## TIMP2, Metalloproteinase inhibitor 2 in Homo sapiens (entries 1 to 234 of 468)

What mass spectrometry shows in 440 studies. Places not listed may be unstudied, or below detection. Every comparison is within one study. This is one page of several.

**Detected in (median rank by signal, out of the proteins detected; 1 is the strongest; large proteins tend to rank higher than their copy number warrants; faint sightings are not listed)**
- semen — no. 90 of 1300 (2 studies, 66 to 120)
- seminal plasma — no. 58 of 460 (2 studies, 49 to 66)
- aqueous humor — no. 180 of 740 (6 studies, 150 to 280)
- NP/inner annulus fibrosus — no. 210 of 990 (1 study)
- inner annulus fibrosus — no. 240 of 970 (1 study)
- blood serum — no. 240 of 900 (2 studies, 170 to 320)
- nucleus pulposus — no. 240 of 830 (1 study)
- cerebrospinal fluid — no. 230 of 740 (30 studies, middle half 160 to 280)
- 3D intestinal model — no. 290 of 1100 (1 study)
- vitreous humor — no. 240 of 600 (4 studies, 200 to 270)
- outer annulus fibrosus — no. 380 of 1500 (1 study)
- amniotic fluid — no. 420 of 1700 (2 studies, 330 to 520)
- uterine fluid — no. 500 of 2400 (1 study)
- 3D bone model — no. 650 of 3300 (1 study)
- HFE145 cells — no. 570 of 2400 (1 study)
- 3D intestinal model (Homo sapiens with Entamoeba histolytica) — no. 480 of 1200 (1 study)
- urine — no. 680 of 2100 (6 studies, 520 to 900)
- blood plasma — no. 460 of 930 (5 studies, 380 to 590)
- NUGC-4 cells — no. 760 of 2300 (1 study)
- sputum — no. 870 of 2600 (1 study)
- cultured adipocytes — no. 1300 of 6000 (1 study)
- articular cartilage — no. 1100 of 3800 (2 studies, 250 to 1900)
- tear fluid — no. 930 of 2700 (6 studies, 460 to 1500)
- saliva — no. 540 of 900 (1 study)
- pancreatic tumor — no. 1700 of 8200 (2 studies, 1400 to 1900)
- IMR-90 cells — no. 1600 of 7500 (1 study)
- aortic valve — no. 1200 of 3800 (1 study)
- carotid artery — no. 910 of 2200 (1 study)
- WI-38 cells — no. 990 of 2500 (1 study)
- blood neutrophils — no. 1200 of 3500 (10 studies, middle half 760 to 1300)
- sonicate fluid — no. 1100 of 2700 (1 study)
- sweat — no. 620 of 940 (1 study)
- follicular fluid — no. 640 of 980 (1 study)
- midbrain organoids — no. 1600 of 6300 (1 study)
- carotid atherosclerotic plaque — no. 1400 of 4400 (1 study)
- neutrophils — no. 1100 of 2800 (4 studies, 440 to 1600)
- valve interstitial cells — no. 1900 of 7600 (1 study)
- stratum corneum — no. 1300 of 3500 (1 study)
- HMC3 cells — no. 2100 of 8100 (2 studies, 1900 to 2300)
- myotubes — no. 1200 of 2500 (1 study)
- microglia — no. 2000 of 7200 (1 study)
- placenta — no. 1200 of 2500 (1 study)
- retinal pigment epithelium — no. 2000 of 7100 (1 study)
- head and neck squamous cell carcinoma tumor — no. 2300 of 9200 (1 study)
- dermal fibroblasts — no. 1800 of 5800 (6 studies, 1600 to 3100)
- surgical drain fluid — no. 1000 of 1700 (1 study)
- colon organoids — no. 2000 of 6800 (1 study)
- synovial membrane — no. 2100 of 7000 (1 study)
- skin — no. 1600 of 3700 (5 studies, 1100 to 3200)
- drain fluid — no. 990 of 1500 (1 study)
- HFFF-TERT fibroblasts (Homo sapiens with human cytomegalovirus) — no. 2000 of 5800 (1 study)
- MelJuSo cells — no. 2100 of 6700 (1 study)
- MRC-5 cells — no. 2000 of 5900 (1 study)
- coronary artery endothelial cells — no. 1500 of 3100 (1 study)
- thoracic aorta — no. 2200 of 6800 (1 study)
- KCNR cells — no. 2600 of 8700 (1 study)
- internal thoracic artery endothelial cells — no. 1600 of 3000 (1 study)
- pheochromocytoma cells — no. 1700 of 3600 (1 study)
- MRC-5 cells (Homo sapiens with Simian adenovirus Y25 with Severe acute respiratory syndrome coronavirus 2) — no. 2300 of 5900 (1 study)
- pancreatic cancer cell lines — no. 1800 of 3500 (1 study)
- MAST109 cells — no. 2800 of 8700 (1 study)
- low-density neutrophils — no. 1700 of 3100 (1 study)
- paraganglioma — no. 1800 of 3500 (1 study)
- Tig120 fibroblasts — no. 1900 of 3500 (1 study)
- fibroblasts (Homo sapiens with Human betaherpesvirus 5) — no. 2600 of 6900 (1 study)
- coronary artery smooth muscle cells — no. 2100 of 4000 (1 study)
- femoral artery — no. 2000 of 3600 (1 study)
- ARPE-19 cells — no. 3000 of 8300 (1 study)
- monocyte-derived macrophages — no. 2700 of 6300 (2 studies, 2300 to 3200)
- MEL202 R625G-DEG cells — no. 3000 of 7900 (1 study)
- PEO1 cells — no. 2700 of 6300 (1 study)
- skin fibroblasts — no. 2500 of 5000 (4 studies, 2400 to 2900)
- Mast97 cells — no. 3300 of 8700 (1 study)
- prostate cancer cells — no. 2300 of 4500 (2 studies, 550 to 4100)
- lung — no. 3400 of 8800 (3 studies, 2800 to 5100)
- foreskin fibroblasts — no. 2600 of 5100 (2 studies, 1800 to 3400)
- glioblastoma primary cells — no. 2000 of 3200 (1 study)
- temporal artery — no. 2400 of 4200 (1 study)
- ECRF24 cells — no. 2100 of 3300 (1 study)
- pancreatic neuroendocrine neoplasm — no. 3100 of 7000 (1 study)
- JJN-3 cells — no. 3400 of 8400 (1 study)
- SH-SY5Y cells — no. 3400 of 8600 (8 studies, middle half 2700 to 4100)
- iPSC-derived midbrain dopaminergic neurons — no. 3100 of 6800 (2 studies, 1200 to 4900)
- SKOV3-IP1 cells — no. 3000 of 6300 (1 study)
- lung tumor — no. 3000 of 6600 (3 studies, 2700 to 3200)
- iPSC-derived astrocytes (Homo sapiens with JC polyomavirus) — no. 3300 of 7600 (1 study)
- medulloblastoma — no. 3200 of 7200 (1 study)
- osteoblasts — no. 3200 of 7100 (1 study)
- sperm — no. 2200 of 3500 (4 studies, 300 to 5400)
- QH cells — no. 2300 of 3500 (1 study)
- fibroblasts (Homo sapiens with human cytomegalovirus) — no. 3100 of 6600 (1 study)
- glioblastoma cells — no. 3600 of 8700 (2 studies, 2200 to 4900)
- pleura — no. 2900 of 5500 (1 study)
- iPSC-derived retinal pigment epithelium — no. 3400 of 7600 (1 study)
- craniopharyngioma — no. 2300 of 3600 (1 study)
- organotypic epidermis — no. 3200 of 6700 (1 study)
- BT-549 cells — no. 3300 of 7200 (2 studies, 3000 to 3700)
- HFF-1 cells — no. 3200 of 6500 (2 studies, 1900 to 4500)
- CD4+CCR6+ T cells — no. 2800 of 5000 (1 study)
- luminal progenitor cells — no. 3100 of 5800 (1 study)
- iPSC-derived cardioids — no. 2700 of 4600 (1 study)
- aortic smooth muscle cells — no. 2900 of 5300 (1 study)
- melanoma — no. 3400 of 7400 (2 studies, 2500 to 4400)
- PC-3 cells — no. 3500 of 7700 (2 studies, 3500 to 3600)
- low-grade serous ovarian carcinoma cell lines — no. 3100 of 5500 (1 study)
- LX-2 cells — no. 3600 of 7300 (2 studies, 3400 to 3700)
- blood platelets — no. 2700 of 4100 (1 study)
- endothelial colony forming cells — no. 3900 of 8300 (1 study)
- T24 cells — no. 3200 of 5700 (1 study)
- mesenchymal stem cells — no. 3600 of 6900 (2 studies, 2200 to 4900)
- HFFF2 cells — no. 3500 of 6700 (1 study)
- mammary epithelial and breast cancer cell lines — no. 2900 of 4300 (1 study)
- SaOS-2 cells — no. 3200 of 5400 (2 studies, 2400 to 4100)
- Calu-3 cells — no. 3800 of 7400 (2 studies, 3400 to 4200)
- HaCaT cells (Homo sapiens with Human alphaherpesvirus 1) — no. 3400 of 5800 (1 study)
- esophagus — no. 3400 of 6000 (1 study)
- skin organoid epidermis — no. 3700 of 7100 (1 study)
- MDA-MB-231 cells — no. 3700 of 7000 (9 studies, middle half 3300 to 4100)
- colorectal tumor — no. 4500 of 10000 (1 study)
- iPSC-derived neurons — no. 3900 of 7500 (2 studies, 3200 to 4600)
- MIA PaCa-2 cells — no. 3700 of 7000 (1 study)
- Calu-3 cells (Homo sapiens with Severe acute respiratory syndrome coronavirus 2) — no. 3900 of 7500 (2 studies, 3600 to 4300)
- SNU-C5 cells (Homo sapiens with Escherichia coli) — no. 4300 of 9100 (1 study)
- kidney tubular epithelial cells — no. 4400 of 9200 (1 study)
- iPSC-derived astrocytes — no. 3800 of 6800 (3 studies, 2900 to 4000)
- SNU-C5 cells — no. 4100 of 8000 (1 study)
- fibroblasts — no. 3900 of 7000 (4 studies, 3000 to 4700)
- hepatic stellate cells — no. 3700 of 6400 (1 study)
- cerebral organoids — no. 3800 of 6900 (2 studies, 3300 to 4400)
- pancreatic islets — no. 3900 of 6900 (1 study)
- AsPC-1 cells — no. 3800 of 6700 (1 study)
- colon — no. 3600 of 5800 (2 studies, 2600 to 4600)
- embryoid bodies — no. 3300 of 4700 (1 study)
- mammary xenograft tumor (Homo sapiens with Mus musculus) — no. 4300 of 8100 (1 study)
- DKFZ-BT66 cells — no. 3600 of 5700 (1 study)
- MCF7 cells — no. 4000 of 6900 (1 study)
- AML cells — no. 4000 of 6600 (1 study)
- synovial fibroblasts — no. 3800 of 6000 (1 study)
- gastric cancer cell lines — no. 4300 of 7500 (1 study)
- U251 cells — no. 3600 of 5400 (3 studies, 1900 to 5300)
- right atrium — no. 3500 of 5200 (1 study)
- liver metastasis — no. 4200 of 7000 (1 study)
- MFM223 and MDA-MB-231 cells — no. 4100 of 6900 (1 study)
- HT-1080 cells — no. 4600 of 8500 (2 studies, 4100 to 5100)
- mesangial cells — no. 4100 of 6800 (1 study)
- SK-MEL-28 cells — no. 5200 of 11000 (1 study)
- NCI-H929 cells — no. 4700 of 8500 (1 study)
- A549 cells — no. 4400 of 7400 (3 studies, 3100 to 5900)
- dermal microvascular endothelial cells — no. 4100 of 6500 (1 study)
- LM2 cells — no. 4400 of 7400 (1 study)
- T47D cells — no. 4300 of 6900 (1 study)
- bone marrow mesenchymal stromal cells — no. 4000 of 5800 (1 study)
- lung endothelial cells — no. 4800 of 8500 (1 study)
- MM.1S cells — no. 4400 of 7000 (3 studies, 4200 to 4600)
- A-498 cells — no. 4500 of 7400 (1 study)
- cardiac endothelial cells — no. 4800 of 8400 (1 study)
- K029A cells — no. 4300 of 6600 (1 study)
- fibroblasts (Homo sapiens with Murine respirovirus) — no. 4500 of 7300 (1 study)
- hippocampal graft (Homo sapiens with Mus musculus) — no. 4700 of 7600 (1 study)
- cancer-associated fibroblasts — no. 4300 of 6400 (1 study)
- brain microvascular endothelial cells — no. 4400 of 6500 (2 studies, 3500 to 5200)
- breast — no. 4600 of 7300 (1 study)
- pericytes (Homo sapiens with Human immunodeficiency virus 1 with Severe acute respiratory syndrome coronavirus 2) — no. 4400 of 6500 (1 study)
- kidney endothelial cells — no. 5000 of 8500 (1 study)
- pericytes (Homo sapiens with Severe acute respiratory syndrome coronavirus 2) — no. 4400 of 6500 (1 study)
- pericytes — no. 4400 of 6500 (1 study)
- HFFF2 cells (Homo sapiens with Human betaherpesvirus 5) — no. 4500 of 6800 (1 study)
- Huh7 cells — no. 4700 of 7400 (1 study)
- HFFF-TERT fibroblasts (Homo sapiens with Human betaherpesvirus 5) — no. 4900 of 7800 (1 study)
- 1BR3-hTERT cells — no. 4700 of 7400 (1 study)
- U2OS cells — no. 5200 of 9000 (2 studies, 5100 to 5400)
- THP-1 macrophages (Homo sapiens with Vaccinia virus) — no. 4700 of 7200 (1 study)
- choroid plexus organoids — no. 4400 of 6300 (1 study)
- induced pluripotent stem cells — no. 5400 of 9600 (3 studies, 4900 to 6100)
- blood outgrowth endothelial cells — no. 5100 of 8300 (1 study)
- bone marrow mesenchymal stem cells — no. 4700 of 7100 (1 study)
- BLM cells — no. 4900 of 7700 (1 study)
- OVCAR-8 cells — no. 4600 of 6600 (1 study)
- WM239A cells — no. 4800 of 7200 (1 study)
- metastatic pancreatic ductal adenocarcinoma tumor — no. 4700 of 7000 (1 study)
- SW1990 cells — no. 4700 of 7000 (1 study)
- placenta barrier model — no. 4700 of 7000 (1 study)
- iPSC-derived neural cells — no. 5200 of 8300 (1 study)
- SK-N-BE(2) cells — no. 5000 of 7600 (1 study)
- prefrontal cortex — no. 5300 of 8500 (1 study)
- liver endothelial cells — no. 5300 of 8400 (1 study)
- HCT116 cells — no. 5300 of 8200 (2 studies, 4800 to 5700)
- SW480 cells — no. 5200 of 7900 (1 study)
- LPS141 cells — no. 5300 of 8200 (1 study)
- aortic endothelial cells — no. 5500 of 8600 (1 study)
- brain endothelial cells — no. 5500 of 8500 (1 study)
- SW620 cells — no. 5300 of 7900 (1 study)
- cholangiocytes — no. 5200 of 7500 (1 study)
- HUVEC — no. 5600 of 8500 (3 studies, 1700 to 5800)
- iPSC-derived macrophages — no. 6000 of 9100 (1 study)
- lentoid bodies — no. 5800 of 8700 (1 study)
- embryonic stem cells — no. 6200 of 9300 (2 studies, 5900 to 6500)
- 1321N1 cells — no. 6700 of 11000 (1 study)
- A375 cells — no. 6300 of 9000 (1 study)
- HEK293 cells — no. 7000 of 11000 (1 study)

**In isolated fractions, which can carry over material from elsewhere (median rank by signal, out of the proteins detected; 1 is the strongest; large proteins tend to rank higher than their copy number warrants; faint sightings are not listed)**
- iPSC-derived astrocytes, culture medium — no. 12 of 3100 (1 study)
- ASC52telo cells, extracellular vesicles — no. 16 of 3700 (1 study)
- SW480 cells, culture medium — no. 32 of 3700 (2 studies, 23 to 41)
- MIA PaCa-2 cells, culture medium — no. 29 of 2500 (3 studies, 21 to 250)
- RPE-1 cells, culture medium — no. 14 of 410 (1 study)
- cardiac fibroblasts, culture medium — no. 9 of 160 (1 study)
- dental pulp stem cells, culture medium — no. 35 of 2300 (1 study)
- pancreatic ductal adenocarcinoma cells, secretome — no. 43 of 3100 (1 study)
- NCI-H2081 cells, culture medium — no. 31 of 1400 (1 study)
- NB-19 cells, culture medium — no. 24 of 750 (1 study)
- Kelly cells, culture medium — no. 25 of 690 (1 study)
- hBMSC-TERT cells, culture medium — no. 13 of 180 (1 study)
- WI-26 fibroblasts, culture medium — no. 44 of 2000 (1 study)
- HCT116 cells, culture medium — no. 49 of 2400 (2 studies, 42 to 56)
- H1975 cells, culture medium — no. 29 of 640 (1 study)
- adipocytes, culture medium — no. 46 of 1600 (1 study)
- Man-13 embryonic stem cells, culture medium — no. 56 of 2300 (1 study)
- colorectal cancer organoids, culture medium — no. 71 of 3700 (1 study)
- MDA-MB-231 cells, culture medium — no. 65 of 2700 (3 studies, 47 to 260)
- colorectal cancer cell lines, culture medium — no. 81 of 4100 (1 study)
- fibroblasts, culture medium — no. 30 of 510 (2 studies, 24 to 36)
- bone marrow mesenchymal stromal cells, culture medium — no. 46 of 1100 (2 studies, 43 to 50)
- stem cells from human exfoliated deciduous teeth, culture medium — no. 67 of 2100 (1 study)
- AsPC-1 cells, culture medium — no. 54 of 1300 (1 study)
- mesenchymal stem cells, culture medium — no. 47 of 950 (1 study)
- cancer-associated myofibroblasts, culture medium — no. 49 of 1000 (1 study)
- neuroblastoma tumoroids, culture medium — no. 54 of 1200 (1 study)
- A549 cells, culture medium — no. 84 of 2900 (2 studies, 66 to 100)
- LoVo cells, culture medium — no. 76 of 2100 (1 study)
- breast fibroblasts, extracellular vesicles — no. 58 of 1100 (1 study)
- brain microvascular endothelial cells, extracellular vesicles — no. 82 of 2200 (2 studies, 59 to 100)
- bone marrow mesenchymal stem cells, culture medium — no. 48 of 760 (2 studies, 37 to 59)
- adipose-derived mesenchymal stem cells, culture medium — no. 31 of 270 (1 study)
- adipose-derived stem cells, culture medium — no. 51 of 700 (1 study)